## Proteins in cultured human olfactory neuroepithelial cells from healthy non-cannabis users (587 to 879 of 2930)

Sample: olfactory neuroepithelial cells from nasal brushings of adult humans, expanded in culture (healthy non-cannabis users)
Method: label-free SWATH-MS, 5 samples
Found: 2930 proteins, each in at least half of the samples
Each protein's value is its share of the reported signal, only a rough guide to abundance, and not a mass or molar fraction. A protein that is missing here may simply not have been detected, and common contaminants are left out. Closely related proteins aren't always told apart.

| gene | description | amount (%) |
| --- | --- | --- |
| LMAN2 | Vesicular integral-membrane protein VIP36 | 0.042 |
| BCAP31 | B-cell receptor-associated protein 31 | 0.042 |
| PGM1 | Phosphoglucomutase-1 | 0.042 |
| ALCAM | CD166 antigen | 0.042 |
| CYCS | Cytochrome c | 0.042 |
| HNRNPDL | Heterogeneous nuclear ribonucleoprotein D-like, isoform CRA_b | 0.042 |
| NANS | N-acetylneuraminate-9-phosphate synthase | 0.042 |
| MANF | Mesencephalic astrocyte-derived neurotrophic factor | 0.042 |
| S100A10 | Protein S100-A10 | 0.042 |
| SCARB2 | Lysosome membrane protein 2 | 0.042 |
| ALDH1L2 | Mitochondrial 10-formyltetrahydrofolate dehydrogenase | 0.042 |
| ACTR1A | Alpha-centractin | 0.042 |
| AP1B1 | AP-1 complex subunit beta-1 | 0.042 |
| HNRNPA0 | Heterogeneous nuclear ribonucleoprotein A0 | 0.041 |
| SQOR | Sulfide:quinone oxidoreductase, mitochondrial | 0.041 |
| GPNMB | Transmembrane glycoprotein NMB | 0.041 |
| ECHS1 | Enoyl-CoA hydratase, mitochondrial | 0.041 |
| CAPRIN1 | Caprin-1 | 0.041 |
| MT-CO2 | Cytochrome c oxidase subunit 2 | 0.041 |
| COL5A1 | Collagen alpha-1(V) chain | 0.041 |
| USP14 | Ubiquitin carboxyl-terminal hydrolase 14 | 0.041 |
| U2AF2 | Splicing factor U2AF 65 kDa subunit | 0.041 |
| PAFAH1B1 | Platelet-activating factor acetylhydrolase IB subunit beta | 0.041 |
| DDB1 | DNA damage-binding protein 1 | 0.041 |
| PAFAH1B2 | Platelet-activating factor acetylhydrolase IB subunit alpha2 | 0.041 |
| ACAT2 | Acetyl-CoA acetyltransferase, cytosolic | 0.041 |
| LSS | Lanosterol synthase | 0.041 |
| PSMA1 | Proteasome subunit alpha type-1 | 0.041 |
| CCT8 | T-complex protein 1 subunit theta | 0.041 |
| ACOT9 | Acyl-coenzyme A thioesterase 9, mitochondrial | 0.041 |
| MYO1B | Unconventional myosin-Ib | 0.041 |
| PLOD1 | Procollagen-lysine,2-oxoglutarate 5-dioxygenase 1 | 0.04 |
| SNRPD2 | Small nuclear ribonucleoprotein Sm D2 | 0.04 |
| MAT2A | S-adenosylmethionine synthase isoform type-2 | 0.04 |
| APEX1 | DNA repair nuclease/redox regulator APEX1 | 0.04 |
| RPS10 | Small ribosomal subunit protein eS10 | 0.04 |
| TARDBP | TAR DNA-binding protein 43 | 0.04 |
| CTNNA1 | Catenin alpha-1 | 0.04 |
| EIF3D | Eukaryotic translation initiation factor 3 subunit D | 0.04 |
| SEPTIN11 | Septin 11, isoform CRA_b | 0.04 |
| PAPSS2 | Bifunctional 3'-phosphoadenosine 5'-phosphosulfate synthase 2 | 0.04 |
| SSR1 | Translocon-associated protein subunit alpha | 0.04 |
| EIF4B | Eukaryotic translation initiation factor 4B | 0.04 |
| PTGR1 | Prostaglandin reductase 1 | 0.04 |
| TXNL1 | Thioredoxin-like protein 1 | 0.039 |
| EIF3B | Eukaryotic translation initiation factor 3 subunit B | 0.039 |
| SAR1A | Small COPII coat GTPase SAR1A | 0.039 |
| SNX1 | Sorting nexin-1 | 0.039 |
| ACSL1 | Long-chain-fatty-acid--CoA ligase 1 | 0.039 |
| CLTA | Clathrin light chain A | 0.039 |
| HEBP1 | Heme-binding protein 1 | 0.039 |
| COL6A1 | Collagen alpha-1(VI) chain | 0.039 |
| COLGALT1 | Procollagen galactosyltransferase 1 | 0.039 |
| NUCB1 | Nucleobindin-1 | 0.039 |
| RANGAP1 | Ran GTPase-activating protein 1 | 0.039 |
| FAP | Prolyl endopeptidase FAP | 0.039 |
| CRYZ | Quinone oxidoreductase | 0.039 |
| CNN1 | Calponin-1 | 0.039 |
| SNRNP70 | U1 small nuclear ribonucleoprotein 70 kDa | 0.038 |
| DDX1 | ATP-dependent RNA helicase DDX1 | 0.038 |
| HGH1 | Protein HGH1 homolog | 0.038 |
| RTN4 | Reticulon | 0.038 |
| PAPSS1 | Bifunctional 3'-phosphoadenosine 5'-phosphosulfate synthase 1 | 0.038 |
| RTRAF | RNA transcription, translation and transport factor protein | 0.038 |
| NCLN | BOS complex subunit NCLN | 0.038 |
| REXO2 | Oligoribonuclease, mitochondrial | 0.038 |
| DDX39B | Spliceosome RNA helicase DDX39B | 0.038 |
| HSD17B10 | 3-hydroxyacyl-CoA dehydrogenase type-2 | 0.038 |
| GRHPR | Glyoxylate reductase/hydroxypyruvate reductase | 0.038 |
| POR | NADPH--cytochrome P450 reductase | 0.038 |
| MCM7 | DNA replication licensing factor MCM7 | 0.038 |
| UBE2L3 | Ubiquitin-conjugating enzyme E2 L3 | 0.038 |
| ETF1 | Eukaryotic peptide chain release factor subunit 1 | 0.038 |
| GART | Trifunctional purine biosynthetic protein adenosine-3 | 0.038 |
| LONP1 | Lon protease homolog, mitochondrial | 0.038 |
| COTL1 | Coactosin-like protein | 0.038 |
| QARS1 | Glutamine--tRNA ligase | 0.038 |
| FKBP1A | Peptidyl-prolyl cis-trans isomerase FKBP1A | 0.038 |
| SRP14 | Signal recognition particle 14 kDa protein | 0.038 |
| CAPZA2 | F-actin-capping protein subunit alpha-2 | 0.037 |
| HNRNPR | Heterogeneous nuclear ribonucleoprotein R | 0.037 |
| SSB | Lupus La protein | 0.037 |
| TUBA1C | Tubulin alpha-1C chain | 0.037 |
| HSD17B12 | Very-long-chain 3-oxoacyl-CoA reductase | 0.037 |
| ENG | Endoglin | 0.037 |
| STOML2 | Stomatin-like protein 2, mitochondrial | 0.037 |
| CTNND1 | Catenin delta-1 | 0.037 |
| CNOT9 | CCR4-NOT transcription complex subunit 9 | 0.037 |
| PSMB6 | Proteasome subunit beta type-6 | 0.037 |
| RPL12 | Large ribosomal subunit protein uL11 | 0.037 |
| NUDC | Nuclear migration protein nudC | 0.037 |
| TMED10 | Transmembrane emp24 domain-containing protein 10 | 0.037 |
| TPM1 | Tropomyosin alpha-1 chain | 0.037 |
| ACO2 | Aconitate hydratase, mitochondrial | 0.037 |
| SLC25A24 | Mitochondrial adenyl nucleotide antiporter SLC25A24 | 0.037 |
| GLG1 | Golgi apparatus protein 1 | 0.037 |
| C1QBP | Complement component 1 Q subcomponent-binding protein, mitochondrial | 0.036 |
| PSMD8 | 26S proteasome non-ATPase regulatory subunit 8 | 0.036 |
| FKBP3 | Peptidyl-prolyl cis-trans isomerase FKBP3 | 0.036 |
| PDAP1 | 28 kDa heat- and acid-stable phosphoprotein | 0.036 |
| DCTN1 | Dynactin subunit 1 | 0.036 |
| LRP1 | Prolow-density lipoprotein receptor-related protein 1 | 0.036 |
| LOXL2 | Lysyl oxidase homolog 2 | 0.036 |
| CTSB | Cathepsin B | 0.036 |
| SPTBN1 | Spectrin beta chain, non-erythrocytic 1 | 0.036 |
| OTUB1 | Ubiquitin thioesterase | 0.036 |
| FLOT1 | Flotillin-1 | 0.036 |
| DHX15 | ATP-dependent RNA helicase DHX15 | 0.036 |
| RALY | RNA-binding protein Raly | 0.036 |
| NNMT | Nicotinamide N-methyltransferase | 0.036 |
| FGF2 | Fibroblast growth factor | 0.036 |
| PSMD5 | 26S proteasome non-ATPase regulatory subunit 5 | 0.035 |
| DDX3X | ATP-dependent RNA helicase DDX3X | 0.035 |
| BLVRA | Biliverdin reductase A | 0.035 |
| RDX | Radixin | 0.035 |
| COX5A | Cytochrome c oxidase subunit 5A, mitochondrial | 0.035 |
| PSMB3 | Proteasome subunit beta type-3 | 0.035 |
| ATP5PO | ATP synthase peripheral stalk subunit OSCP, mitochondrial | 0.035 |
| SLC25A1 | Tricarboxylate transport protein, mitochondrial | 0.035 |
| SEC61B | Protein transport protein Sec61 subunit beta | 0.035 |
| HNRNPL | Heterogeneous nuclear ribonucleoprotein L | 0.035 |
| VPS35 | Vacuolar protein sorting-associated protein 35 | 0.035 |
| FARSB | Phenylalanine--tRNA ligase beta subunit | 0.035 |
| UQCRC2 | Cytochrome b-c1 complex subunit 2, mitochondrial | 0.035 |
| SNU13 | NHP2-like protein 1 | 0.035 |
| THRAP3 | Thyroid hormone receptor-associated protein 3 | 0.035 |
| GLRX | Glutaredoxin-1 | 0.034 |
| NDUFS3 | NADH dehydrogenase [ubiquinone] iron-sulfur protein 3, mitochondrial | 0.034 |
| CPNE3 | Copine-3 | 0.034 |
| CLTB | Clathrin light chain B | 0.034 |
| FDFT1 | Squalene synthase | 0.034 |
| RECQL | ATP-dependent DNA helicase Q1 | 0.034 |
| KHDRBS1 | KH domain-containing, RNA-binding, signal transduction-associated protein 1 | 0.034 |
| SF1 | Splicing factor 1 | 0.034 |
| KPNA2 | Importin subunit alpha-1 | 0.034 |
| LPP | Lipoma-preferred partner | 0.034 |
| SRSF7 | Serine/arginine-rich-splicing factor 7 | 0.034 |
| PEPD | Xaa-Pro dipeptidase | 0.034 |
| AKR7A2 | Aflatoxin B1 aldehyde reductase member 2 | 0.034 |
| EHD4 | EH domain-containing protein 4 | 0.034 |
| ALYREF | THO complex subunit 4 | 0.034 |
| PPP1R12A | Protein phosphatase 1 regulatory subunit 12A | 0.034 |
| ANP32B | Acidic leucine-rich nuclear phosphoprotein 32 family member B | 0.034 |
| TBCB | Tubulin-folding cofactor B | 0.034 |
| EIF2S2 | Eukaryotic translation initiation factor 2 subunit 2 | 0.033 |
| NCEH1 | Arylacetamide deacetylase-like 1 | 0.033 |
| SSBP1 | Single-stranded DNA-binding protein, mitochondrial | 0.033 |
| ERLIN2 | Erlin-2 | 0.033 |
| DECR1 | 2,4-dienoyl-CoA reductase [(3E)-enoyl-CoA-producing], mitochondrial | 0.033 |
| UGGT1 | UDP-glucose:glycoprotein glucosyltransferase 1 | 0.033 |
| RBM3 | RNA-binding protein 3 | 0.033 |
| CDV3 | Protein CDV3 homolog | 0.033 |
| TNPO1 | Transportin-1 | 0.033 |
| AIFM1 | Apoptosis-inducing factor 1, mitochondrial | 0.033 |
| PLD3 | 5'-3' exonuclease PLD3 | 0.033 |
| EIF3M | Eukaryotic translation initiation factor 3 subunit M | 0.033 |
| MYH10 | Myosin-10 | 0.033 |
| ABCF2 | ATP-binding cassette sub-family F member 2 | 0.033 |
| GNAS | Guanine nucleotide-binding protein G(s) subunit alpha isoforms short | 0.033 |
| H0YHG0 | DnaJ homolog subfamily C member 14 | 0.032 |
| UFM1 | Ubiquitin-fold modifier 1 | 0.032 |
| RPS11 | Small ribosomal subunit protein uS17 | 0.032 |
| AHSA1 | Activator of 90 kDa heat shock protein ATPase homolog 1 | 0.032 |
| FKBP2 | Peptidyl-prolyl cis-trans isomerase FKBP2 | 0.032 |
| MAPRE1 | Microtubule-associated protein RP/EB family member 1 | 0.032 |
| PFDN2 | Prefoldin subunit 2 | 0.032 |
| EFTUD2 | 116 kDa U5 small nuclear ribonucleoprotein component | 0.032 |
| MYLK | Myosin light chain kinase, smooth muscle | 0.032 |
| SCFD1 | Sec1 family domain-containing protein 1 | 0.032 |
| RAB5C | Ras-related protein Rab-5C | 0.032 |
| PAK2 | Serine/threonine-protein kinase PAK 2 | 0.032 |
| SEC61A1 | Protein transport protein Sec61 subunit alpha isoform 1 | 0.032 |
| SCP2 | Sterol carrier protein 2 | 0.032 |
| SBDS | Ribosome maturation protein SBDS | 0.032 |
| MYO1D | Unconventional myosin-Id | 0.032 |
| RPL38 | Large ribosomal subunit protein eL38 | 0.032 |
| BUB3 | Mitotic checkpoint protein BUB3 | 0.032 |
| ARL6IP5 | PRA1 family protein 3 | 0.032 |
| COL3A1 | Collagen alpha-1(III) chain | 0.032 |
| WDR70 | WD repeat-containing protein 70 | 0.031 |
| ACADVL | Very long-chain specific acyl-CoA dehydrogenase, mitochondrial | 0.031 |
| IDH3A | Isocitrate dehydrogenase [NAD] subunit alpha, mitochondrial | 0.031 |
| ATP5F1D | ATP synthase F(1) complex subunit delta, mitochondrial | 0.031 |
| MTPN | Myotrophin | 0.031 |
| HARS1 | Histidine--tRNA ligase, cytoplasmic | 0.031 |
| COPS4 | COP9 signalosome complex subunit 4 | 0.031 |
| UQCRFS1 | Cytochrome b-c1 complex subunit Rieske, mitochondrial | 0.031 |
| CSE1L | Exportin-2 | 0.031 |
| ITGAV | Integrin alpha-V | 0.031 |
| ATP6V0D1 | V-type proton ATPase subunit d 1 | 0.031 |
| MYG1 | MYG1 exonuclease | 0.031 |
| MARS1 | Methionine--tRNA ligase, cytoplasmic | 0.031 |
| PCMT1 | Protein-L-isoaspartate O-methyltransferase | 0.031 |
| RBM14 | RNA-binding protein 14 | 0.031 |
| MOGS | Mannosyl-oligosaccharide glucosidase | 0.03 |
| GNS | N-acetylglucosamine-6-sulfatase | 0.03 |
| HPRT1 | Hypoxanthine-guanine phosphoribosyltransferase | 0.03 |
| S100A13 | Protein S100-A13 | 0.03 |
| EIF3L | Eukaryotic translation initiation factor 3 subunit L | 0.03 |
| LAMC1 | Laminin subunit gamma-1 | 0.03 |
| SEC13 | Protein SEC13 homolog | 0.03 |
| RPL34 | Large ribosomal subunit protein eL34 | 0.03 |
| RHOA | Transforming protein RhoA | 0.03 |
| VBP1 | Prefoldin subunit 3 | 0.03 |
| HMGCS1 | Hydroxymethylglutaryl-CoA synthase, cytoplasmic | 0.03 |
| AP3B1 | AP-3 complex subunit beta-1 | 0.03 |
| QDPR | Dihydropteridine reductase | 0.03 |
| TMED2 | Transmembrane emp24 domain-containing protein 2 | 0.03 |
| PRKAR2A | cAMP-dependent protein kinase type II-alpha regulatory subunit | 0.03 |
| LMNB1 | Lamin-B1 | 0.03 |
| TRAP1 | Heat shock protein 75 kDa, mitochondrial | 0.03 |
| RAB1B | Ras-related protein Rab-1B | 0.03 |
| ACBD3 | Golgi resident protein GCP60 | 0.03 |
| PSMD12 | 26S proteasome non-ATPase regulatory subunit 12 | 0.03 |
| RPL7L1 | Ribosomal protein uL30-like | 0.03 |
| NSDHL | Sterol-4-alpha-carboxylate 3-dehydrogenase, decarboxylating | 0.03 |
| PFKL | ATP-dependent 6-phosphofructokinase, liver type | 0.029 |
| EIF4A3 | Eukaryotic initiation factor 4A-III | 0.029 |
| GSS | Glutathione synthetase | 0.029 |
| FLII | Protein flightless-1 homolog | 0.029 |
| LTA4H | Leukotriene A-4 hydrolase | 0.029 |
| RFC5 | Replication factor C subunit 5 | 0.029 |
| HMGB1 | High mobility group protein B1 | 0.029 |
| CCAR2 | Cell cycle and apoptosis regulator protein 2 | 0.029 |
| RAB6A | Ras-related protein Rab-6A | 0.029 |
| H2AZ1 | Histone H2A.Z | 0.029 |
| SDHA | Succinate dehydrogenase [ubiquinone] flavoprotein subunit, mitochondrial | 0.029 |
| NDUFS1 | NADH-ubiquinone oxidoreductase 75 kDa subunit, mitochondrial | 0.029 |
| JPT1 | Jupiter microtubule associated homolog 1 | 0.029 |
| CAMK2D | Calcium/calmodulin-dependent protein kinase type II subunit delta | 0.029 |
| ERGIC1 | Endoplasmic reticulum-Golgi intermediate compartment protein 1 | 0.029 |
| HM13 | Signal peptide peptidase | 0.029 |
| RAB32 | Ras-related protein Rab-32 | 0.028 |
| OXCT1 | Succinyl-CoA:3-ketoacid coenzyme A transferase 1, mitochondrial | 0.028 |
| YBX3 | Y-box-binding protein 3 | 0.028 |
| PRRC1 | Protein PRRC1 | 0.028 |
| KANK2 | KN motif and ankyrin repeat domain-containing protein 2 | 0.028 |
| DDX39A | ATP-dependent RNA helicase DDX39A | 0.028 |
| SNX2 | Sorting nexin-2 | 0.028 |
| CAST | Calpastatin | 0.028 |
| RNPS1 | RNA-binding protein with serine-rich domain 1 | 0.028 |
| PRKDC | DNA-dependent protein kinase catalytic subunit | 0.028 |
| GMPPB | Mannose-1-phosphate guanylyltransferase catalytic subunit beta | 0.028 |
| XPO1 | Exportin-1 | 0.028 |
| STX12 | Syntaxin-12 | 0.028 |
| CORO1B | Coronin-1B | 0.028 |
| BAG2 | BAG family molecular chaperone regulator 2 | 0.028 |
| RPL18A | Large ribosomal subunit protein eL20 | 0.028 |
| ETFB | Electron transfer flavoprotein subunit beta | 0.028 |
| LAMB1 | Laminin subunit beta-1 | 0.028 |
| RBMX | RNA-binding motif protein, X chromosome | 0.028 |
| FLNB | Filamin-B | 0.028 |
| RPL27 | Large ribosomal subunit protein eL27 | 0.028 |
| ITGA6 | Integrin alpha-6 | 0.028 |
| EPHA2 | Ephrin type-A receptor 2 | 0.028 |
| ANXA7 | Annexin A7 | 0.028 |
| NAMPT | Nicotinamide phosphoribosyltransferase | 0.028 |
| PLOD3 | Multifunctional procollagen lysine hydroxylase and glycosyltransferase LH3 | 0.028 |
| FLOT2 | Flotillin-2 | 0.028 |
| NIBAN1 | Protein Niban 1 | 0.028 |
| GNA11 | Guanine nucleotide-binding protein subunit alpha-11 | 0.028 |
| FHL2 | Four and a half LIM domains protein 2 | 0.028 |
| MCM2 | DNA replication licensing factor MCM2 | 0.028 |
| ACTL6A | Actin-like protein 6A | 0.028 |
| CALM2 | Calmodulin-2 | 0.028 |
| DNAJB11 | DnaJ homolog subfamily B member 11 | 0.028 |
| EIF3H | Eukaryotic translation initiation factor 3 subunit H | 0.028 |
| IPO7 | Importin-7 | 0.028 |
| S100A16 | Protein S100-A16 | 0.028 |
| CAD | Multifunctional protein CAD | 0.027 |
| ACSL3 | Fatty acid CoA ligase Acsl3 | 0.027 |
| VASP | Vasodilator-stimulated phosphoprotein | 0.027 |
| ESYT2 | Extended synaptotagmin-2 | 0.027 |
| GLB1 | Beta-galactosidase | 0.027 |
| EDF1 | Endothelial differentiation-related factor 1 | 0.027 |
| AP2M1 | AP-2 complex subunit mu | 0.027 |
| PDCD6 | Programmed cell death protein 6 | 0.027 |
| ERAP1 | Endoplasmic reticulum aminopeptidase 1 | 0.027 |
| AK5 | Adenylate kinase isoenzyme 5 | 0.027 |
| DDX21 | Nucleolar RNA helicase 2 | 0.027 |
| EIF4G2 | Eukaryotic translation initiation factor 4 gamma 2 | 0.027 |
| ERO1A | ERO1-like protein alpha | 0.027 |
| RAB2A | Ras-related protein Rab-2A | 0.027 |
| FKBP4 | Peptidyl-prolyl cis-trans isomerase FKBP4 | 0.027 |
| GNAI1 | Guanine nucleotide-binding protein G(i) subunit alpha-1 | 0.027 |
| GFPT1 | Glutamine--fructose-6-phosphate aminotransferase [isomerizing] 1 | 0.027 |
| LETM1 | Mitochondrial proton/calcium exchanger protein | 0.027 |
| BLVRB | Flavin reductase (NADPH) | 0.027 |
| TOP1 | DNA topoisomerase 1 | 0.027 |
| VTA1 | Chromosome 6 open reading frame 55, isoform CRA_b | 0.027 |
| SLC7A1 | High affinity cationic amino acid transporter 1 | 0.027 |
| SRP54 | Signal recognition particle subunit SRP54 | 0.027 |
| MTDH | Protein LYRIC | 0.027 |